dTDP-4-dehydrorhamnose reductase (rmlD) in Pseudomonas aeruginosa [Q9HU23]

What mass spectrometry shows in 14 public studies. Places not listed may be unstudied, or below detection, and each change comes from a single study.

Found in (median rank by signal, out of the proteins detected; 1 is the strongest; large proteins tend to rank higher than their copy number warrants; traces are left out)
- cultured cells (Pseudomonas aeruginosa with Pseudomonas phage WCHPA-P1)  #440 of 3400 (1 study)
- cultured cells (Pseudomonas aeruginosa with Pseudomonas phage phiKZ)  #650 of 3000 (2 studies, 360 to 940)
- cultured cells  #710 of 2800 (11 studies, middle half 640 to 1100)
- intracellular in epithelial cells (Pseudomonas aeruginosa with Homo sapiens)  #1300 of 4200 (1 study)
- pellicle biofilm  #1100 of 1800 (1 study)

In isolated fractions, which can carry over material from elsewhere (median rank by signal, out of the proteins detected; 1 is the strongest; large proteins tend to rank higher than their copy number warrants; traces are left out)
- cultured cells, soluble fraction  #430 of 2200 (1 study)

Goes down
- oxaborole-resistant mutant 10 vs wild type — Pseudomonas aeruginosa cultured in LB medium to early stationary phase — 1.6-fold (n=4)
- oxaborole-resistant mutant 11 vs wild type — Pseudomonas aeruginosa cultured in LB medium to early stationary phase — 1.7-fold (n=4)
- nutrient-replete growth vs 48 h nitrogen starvation — Pseudomonas aeruginosa UCBPP-PA14 cells in MOPS minimal medium — 2.8-fold (n=4)